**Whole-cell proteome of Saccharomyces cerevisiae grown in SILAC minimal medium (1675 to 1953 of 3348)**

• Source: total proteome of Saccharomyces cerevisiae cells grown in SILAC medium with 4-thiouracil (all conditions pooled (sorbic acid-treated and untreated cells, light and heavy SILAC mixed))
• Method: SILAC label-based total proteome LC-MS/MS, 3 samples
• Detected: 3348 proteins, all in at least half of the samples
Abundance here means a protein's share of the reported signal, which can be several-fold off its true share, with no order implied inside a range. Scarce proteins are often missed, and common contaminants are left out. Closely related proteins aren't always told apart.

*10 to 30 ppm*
gene,accession,protein
ADD66,P36040,Proteasome assembly chaperone 2
AIM14,P53109,Probable metalloreductase AIM14
AIM24,P47127,"Altered inheritance of mitochondria protein 24, mitochondrial"
AKL1,P38080,Serine/threonine-protein kinase AKL1
ALB1,P47019,Ribosome biogenesis protein ALB1
ANP1,P32629,Mannan polymerase II complex ANP1 subunit
APL2,P36000,AP-1 complex subunit beta-1
APM3,P38153,AP-3 complex subunit mu
ARE1,P25628,Sterol O-acyltransferase 1
ARO10,Q06408,Transaminated amino acid decarboxylase
ARP4,P80428,Actin-related protein 4
ASG1,P40467,Activator of stress genes 1
ATG33,Q06485,Autophagy-related protein 33
AVL9,Q12500,Late secretory pathway protein AVL9
BAP2,P38084,Leu/Val/Ile amino-acid permease
BNI1,P41832,Protein BNI1
BPL1,P48445,Biotin--protein ligase
BRE1,Q07457,E3 ubiquitin-protein ligase BRE1
BRE2,P43132,COMPASS component BRE2
BUD20,Q08004,Bud site selection protein 20
BUD3,P25558,Bud site selection protein 3
BZZ1,P38822,Protein BZZ1
CAF40,P53829,Protein CAF40
CAN1,P04817,Arginine permease CAN1
CBC2,Q08920,Nuclear cap-binding protein subunit 2
CBP3,P21560,"Protein CBP3, mitochondrial"
CCA1,P21269,"CCA tRNA nucleotidyltransferase, mitochondrial"
CCW14,O13547,Covalently-linked cell wall protein 14
CDC1,P40986,Cell division control protein 1
CDC36,P06100,General negative regulator of transcription subunit 2
CDC73,Q06697,Cell division control protein 73
CEG1,Q01159,mRNA-capping enzyme subunit alpha
CET1,O13297,mRNA-capping enzyme subunit beta
CEX1,Q12453,Cytoplasmic export protein 1
CFT1,Q06632,Protein CFT1
CHS3,P29465,Chitin synthase 3
CKI1,P20485,Choline kinase
CMK2,P22517,Calcium/calmodulin-dependent protein kinase II
CNA1,P23287,Serine/threonine-protein phosphatase 2B catalytic subunit A1
CNS1,P33313,Hsp70/Hsp90 co-chaperone CNS1
COX1,P00401,Cytochrome c oxidase subunit 1
COX12,Q01519,"Cytochrome c oxidase subunit 12, mitochondrial"
COX5B,P00425,"Cytochrome c oxidase subunit 5B, mitochondrial"
COY1,P34237,Protein CASP
CPT1,P17898,Cholinephosphotransferase 1
CRH1,P53301,Congo red hypersensitive protein 1
CSF1,Q12150,Protein CSF1
CUE3,P53137,RQC trigger complex subunit CUE3
CUE4,Q04201,CUE domain-containing protein CUE4
CUE5,Q08412,Ubiquitin-binding protein CUE5
CWP1,P28319,Cell wall protein CWP1
CYB5,P40312,Cytochrome b5
CYC1,P00044,Cytochrome c isoform 1
DBP6,P53734,ATP-dependent RNA helicase DBP6
DCS2,Q12123,Inactive diphosphatase DCS2
DDP1,Q99321,Diphosphoinositol polyphosphate phosphohydrolase DDP1
DIC1,Q06143,Mitochondrial dicarboxylate transporter
DID2,P69771,Vacuolar protein-sorting-associated protein 46
DPH6,Q12429,Diphthine--ammonia ligase
DPP1,Q05521,Diacylglycerol pyrophosphate phosphatase 1
ECM15,P35195,UPF0045 protein ECM15
EFM1,P38732,Protein-lysine N-methyltransferase EFM1
ELP6,Q04868,Elongator complex protein 6
ENT2,Q05785,Epsin-2
ERG28,P40030,Ergosterol biosynthetic protein 28
ERG7,P38604,Lanosterol synthase ERG7
ERJ5,P43613,ER-localized J domain-containing protein 5
ERV41,Q04651,ER-derived vesicles protein ERV41
FAP7,Q12055,Adenylate kinase isoenzyme 6 homolog FAP7
FAT1,P38225,Very long-chain fatty acid transport protein
FCP1,Q03254,RNA polymerase II subunit A C-terminal domain phosphatase
FIS1,P40515,Mitochondrial fission 1 protein
FYV8,P46949,Protein FYV8
GDB1,Q06625,Glycogen debranching enzyme
GEA1,P47102,ARF guanine-nucleotide exchange factor 1
GIM4,P40005,Prefoldin subunit 2
GLC8,P41818,Protein GLC8
GON7,P46984,EKC/KEOPS complex subunit GON7
GPI17,Q04080,GPI transamidase component GPI17
GPM3,Q12326,Phosphoglycerate mutase 3
GPT2,P36148,Glycerol-3-phosphate O-acyltransferase 2
GRX7,P38068,Monothiol glutaredoxin-7
HBS1,P32769,Elongation factor 1 alpha-like protein
HEM4,P06174,Uroporphyrinogen-III synthase
HNM1,P19807,Choline transporter
HPA3,P39979,D-amino-acid N-acetyltransferase HPA3
HRK1,Q08732,Serine/threonine-protein kinase HRK1
HRT1,Q08273,RING-box protein HRT1
IML2,P47031,Inclusion body clearance protein IML2
IMP3,P32899,U3 small nucleolar ribonucleoprotein protein IMP3
IPI3,P53877,Pre-rRNA-processing protein IPI3
IRA2,P19158,Inhibitory regulator protein IRA2
IRC22,P40006,Increased recombination centers protein 22
ISN1,Q99312,IMP-specific 5'-nucleotidase 1
ISW2,Q08773,ISWI chromatin-remodeling complex ATPase ISW2
ITC1,P53125,Imitation switch two complex protein 1
KAP114,P53067,Importin subunit beta-5
KAP120,Q02932,Importin beta-like protein KAP120
KEX1,P09620,Pheromone-processing carboxypeptidase KEX1
LCB3,P47013,Dihydrosphingosine 1-phosphate phosphatase LCB3
LCB4,Q12246,Sphingoid long chain base kinase 4
LOS1,P33418,Exportin-T
LRO1,P40345,Phospholipid:diacylglycerol acyltransferase
LSM7,P53905,LSM complex subunit LSM7
LYP1,P32487,Lysine-specific permease
MCX1,P38323,"ATP-dependent clpX-like chaperone, mitochondrial"
MDM20,Q12387,N-terminal acetyltransferase B complex subunit MDM20
MEF1,P25039,"Elongation factor G, mitochondrial"
MET18,P40469,DNA repair/transcription protein MET18/MMS19
MEX67,Q99257,mRNA export factor MEX67
MHP1,P43638,MAP-homologous protein 1
MIC19,P43594,MICOS complex subunit MIC19
MNP1,P53163,Large ribosomal subunit protein bL12m
MNR2,P35724,Manganese resistance protein MNR2
MNS1,P32906,"Endoplasmic reticulum mannosyl-oligosaccharide 1,2-alpha-mannosidase"
MOG1,P47123,Nuclear import protein MOG1
MSS51,P32335,"Protein MSS51, mitochondrial"
NAB6,Q03735,RNA-binding protein NAB6
NAM9,P27929,Small ribosomal subunit protein uS4m
NBR9,Q08954,Endonuclease NBR9
NDI1,P32340,"Rotenone-insensitive NADH-ubiquinone oxidoreductase, mitochondrial"
NEO1,P40527,Phospholipid-transporting ATPase NEO1
NHP6B,P11633,Non-histone chromosomal protein 6B
NMA1,Q06178,Nicotinamide/nicotinic acid mononucleotide adenylyltransferase 1
NNR2,P36059,ATP-dependent (S)-NAD(P)H-hydrate dehydratase
NOC4,Q06512,Nucleolar complex protein 4
NOT5,Q12514,General negative regulator of transcription subunit 5
NPY1,P53164,NAD-capped RNA hydrolase NPY1
NQM1,P53228,Transaldolase NQM1
NRD1,P53617,Protein NRD1
NUC1,P08466,Mitochondrial nuclease
NUP60,P39705,Nucleoporin NUP60
NUP84,P52891,Nucleoporin NUP84
NUP85,P46673,Nucleoporin NUP85
OCA1,P50946,Putative tyrosine-protein phosphatase OCA1
OM45,P16547,Mitochondrial outer membrane protein OM45
OPT1,P40897,Oligopeptide transporter 1
ORM2,Q06144,Protein ORM2
OST5,Q92316,Dolichyl-diphosphooligosaccharide--protein glycosyltransferase subunit OST5
PAN6,P40459,Pantoate--beta-alanine ligase
PBI2,P0CT04,Protease B inhibitor 2
PBR1,P53878,Uncharacterized oxidoreductase YNL181W
PBS2,P08018,MAP kinase kinase PBS2
PDR15,Q04182,ATP-dependent permease PDR15
PDR17,P53844,Phosphatidylinositol transfer protein PDR17
PDX1,P16451,"Pyruvate dehydrogenase complex protein X component, mitochondrial"
PEX30,Q06169,Peroxisomal membrane protein PEX30
PGC1,Q08959,Phosphatidylglycerol phospholipase C
PHO11,P35842,Acid phosphatase PHO11
PHO84,P25297,Inorganic phosphate transporter PHO84
PHO85,P17157,Cyclin-dependent protein kinase PHO85
PHS1,P40857,Very-long-chain (3R)-3-hydroxyacyl-CoA dehydratase PHS1
PMC1,P38929,Calcium-transporting ATPase 2
POL3,P15436,DNA polymerase delta catalytic subunit
PPH21,P23594,Serine/threonine-protein phosphatase PP2A-1 catalytic subunit
PRP19,P32523,Pre-mRNA-processing factor 19
PRP40,P33203,Pre-mRNA-processing protein PRP40
PRR1,P28708,Serine/threonine-protein kinase PRR1
PRS2,P38620,Ribose-phosphate pyrophosphokinase 2
PSK1,P31374,Serine/threonine-protein kinase PSK1
PSK2,Q08217,Serine/threonine-protein kinase PSK2
PTA1,Q01329,Pre-tRNA-processing protein PTA1
PTC7,P38797,"Protein phosphatase 2C homolog 7, mitochondrial"
PTM1,P32857,Membrane protein PTM1
PTR2,P32901,Peptide transporter PTR2
PUS4,P48567,tRNA pseudouridine synthase 4
PXR1,P53335,Protein PXR1
QDR3,P38227,Quinidine resistance protein 3
RAD27,P26793,Flap endonuclease 1
RAI1,P53063,Decapping nuclease RAI1
RAV1,P47104,Regulator of V-ATPase in vacuolar membrane protein 1
RBD2,Q12270,Rhomboid-type serine protease 2
RCN2,Q12044,Regulator of calcineurin 2
RCY1,P39531,Recyclin-1
RDL2,Q08742,"Thiosulfate sulfurtransferase RDL2, mitochondrial"
RIO1,Q12196,Serine/threonine-protein kinase RIO1
RKM4,Q12504,Ribosomal lysine N-methyltransferase 4
ROK1,P45818,ATP-dependent RNA helicase ROK1
RPB10,P22139,"DNA-directed RNA polymerases I, II, and III subunit RPABC5"
RPF1,P38805,Ribosome production factor 1
RRP40,Q08285,Exosome complex component RRP40
RRP7,P25368,Ribosomal RNA-processing protein 7
RRP9,Q06506,Ribosomal RNA-processing protein 9
RSA4,P25382,Ribosome assembly protein 4
RSC3,Q06639,Chromatin structure-remodeling complex protein RSC3
RSC58,Q07979,Chromatin structure-remodeling complex protein RSC58
RSC6,P25632,Chromatin structure-remodeling complex protein RSC6
RSR1,P13856,Ras-related protein RSR1
SBH1,P52870,Protein transport protein SBH1
SCC2,Q04002,Sister chromatid cohesion protein 2
SCT1,P32784,Glycerol-3-phosphate O-acyltransferase 1
SCW11,P53189,Probable family 17 glucosidase SCW11
SDH2,P21801,"Succinate dehydrogenase [ubiquinone] iron-sulfur subunit, mitochondrial"
SDH3,P33421,"Succinate dehydrogenase [ubiquinone] cytochrome b subunit, mitochondrial"
SDO1,Q07953,Ribosome maturation protein SDO1
SEC8,P32855,Exocyst complex component SEC8
SGD1,Q06132,Suppressor of glycerol defect protein 1
SGV1,P23293,Serine/threonine-protein kinase BUR1
SHE2,P36068,SWI5-dependent HO expression protein 2
SKT5,P34226,Chitin synthase regulator SKT5
SLM1,P40485,"Phosphatidylinositol 4,5-bisphosphate-binding protein SLM1"
SLM4,P38247,Protein SLM4
SLT2,Q00772,Mitogen-activated protein kinase SLT2/MPK1
SMC5,Q08204,Structural maintenance of chromosomes protein 5
SNF7,P39929,Vacuolar-sorting protein SNF7
SNL1,P40548,HSP70 co-chaperone SNL1
SNX3,Q08826,Sorting nexin-3
SOF1,P33750,Protein SOF1
SOL1,P50278,6-phosphogluconolactonase-like protein 1
SOP4,P39543,Protein SOP4
SPC3,Q12133,Signal peptidase complex subunit 3
SPT4,P32914,Transcription elongation factor SPT4
SRO77,P38163,Lethal(2) giant larvae protein homolog SRO77
SST2,P11972,Protein SST2
STE4,P18851,Guanine nucleotide-binding protein subunit beta
STE6,P12866,Alpha-factor-transporting ATPase
STR2,P47164,Cystathionine gamma-synthase
STR3,P53101,Cystathionine beta-lyase
SUB1,P54000,RNA polymerase II transcriptional coactivator SUB1
SYO1,Q07395,Synchronized import protein 1
TAE1,P38340,Alpha N-terminal protein methyltransferase 1
TAF12,Q03761,SAGA complex/transcription factor TFIID complex subunit TAF12
TAH1,P25638,TPR repeat-containing protein associated with Hsp90
TCD1,P38756,tRNA threonylcarbamoyladenosine dehydratase 1
TDA3,P38758,Putative oxidoreductase TDA3
TED1,P40533,Protein TED1
TIM10,P87108,Mitochondrial import inner membrane translocase subunit TIM10
TKL2,P33315,Transketolase 2
TMA17,Q12513,Translation machinery-associated protein 17
TMA46,Q12000,Translation machinery-associated protein 46
TMA64,Q04600,Translation machinery-associated protein 64
TMT1,P32643,Trans-aconitate 3-methyltransferase
TOM7,P53507,Mitochondrial import receptor subunit TOM7
TPO4,Q12256,Polyamine transporter 4
TRL1,P09880,tRNA ligase
TRM11,Q12463,tRNA (guanine(10)-N(2))-methyltransferase
TRM9,P49957,tRNA (carboxymethyluridine(34)-5-O)-methyltransferase
TRS85,P46944,Trafficking protein particle complex III-specific subunit 85
TRX3,P25372,"Thioredoxin-3, mitochondrial"
TSC10,P38342,3-ketodihydrosphingosine reductase TSC10
TSR4,P25040,20S rRNA accumulation protein 4
UBP12,P39538,Ubiquitin carboxyl-terminal hydrolase 12
UFD1,P53044,Ubiquitin fusion degradation protein 1
UGA2,P38067,Succinate-semialdehyde dehydrogenase [NADP(+)]
UME1,Q03010,Transcriptional regulatory protein UME1
UME6,P39001,Transcriptional regulatory protein UME6
UTP25,P40498,U3 small nucleolar RNA-associated protein 25
UTP5,Q04177,U3 small nucleolar RNA-associated protein 5
VAC14,Q06708,Vacuole morphology and inheritance protein 14
VID22,Q05934,Vacuolar import and degradation protein 22
VOA1,P53262,V0 assembly protein 1
VPS29,P38759,Vacuolar protein sorting-associated protein 29
VPS4,P52917,Vacuolar protein sorting-associated protein 4
VTI1,Q04338,t-SNARE VTI1
YAK1,P14680,Dual specificity protein kinase YAK1
YCG1,Q06680,Condensin complex subunit 3
YCR061W,P25639,Uncharacterized membrane protein YCR061W
YCR087C-A,P37263,UPF0743 protein YCR087C-A
YDL144C,Q07589,Uncharacterized protein YDL144C
YDR476C,Q03362,Uncharacterized protein YDR476C
YGL082W,P53155,Uncharacterized protein YGL082W
YGL117W,P53133,Uncharacterized protein YGL117W
YGR117C,P53270,Uncharacterized protein YGR117C
YIF1,P53845,Protein transport protein YIF1
YIP5,P53108,Protein YIP5
YIR035C,P40579,Uncharacterized oxidoreductase YIR035C
YJR096W,P47137,Uncharacterized oxidoreductase YJR096W
YJR142W,P47173,Uncharacterized protein YJR142W
YKL100C,P34248,Probable intramembrane protease YKL100C
YLR118C,Q12354,Acyl-protein thioesterase 1
YLR287C,Q05881,Uncharacterized protein YLR287C
YME2,P32843,Mitochondrial escape protein 2
YML079W,Q03629,Uncharacterized protein YML079W
YNL011C,P53980,Uncharacterized protein YNL011C
YPP1,P46951,Cargo-transport protein YPP1
YPR127W,Q06494,Putative pyridoxal reductase
YPS1,P32329,Aspartic proteinase 3
YRF1-8/YRF1-5/YRF1-1,P0CX22,Y' element ATP-dependent helicase protein 1 copy 8
YTA12,P40341,Mitochondrial inner membrane m-AAA protease component YTA12